**Mus musculus Pdx1 (Pancreas/duodenum homeobox protein 1)**

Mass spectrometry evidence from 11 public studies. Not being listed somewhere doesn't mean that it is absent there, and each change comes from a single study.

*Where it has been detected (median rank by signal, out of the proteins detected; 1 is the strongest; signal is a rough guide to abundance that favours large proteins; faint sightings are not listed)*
• MIN6 cells; rank 3100 of 8300 (1 study)
• pancreatic islets; rank 2700 of 5900 (5 studies, 1700 to 4200)
• pancreatic epithelial cells; rank 3500 of 5400 (1 study)
• pancreatic cancer cells; rank 4500 of 7100 (1 study)

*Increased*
• obese-mouse adipocyte EVs (ultracentrifugation) vs vehicle [SILAC heavy-labelled mouse MIN6 insulinoma cells]: 1.5x (n=4)

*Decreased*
• Ctu1 knockout vs control, both with 50 nM rapamycin [mouse EPP2 pancreatic cancer cells with doxycycline-induced Cas9]: 1.6x (n=5)
• cerulein-induced acute pancreatitis vs sham [pancreas of mice]: 1.7x (n=6)
• beta-cell Vps41 knockout vs floxed control [pancreatic islets of female mice]: 3.1x (n=3)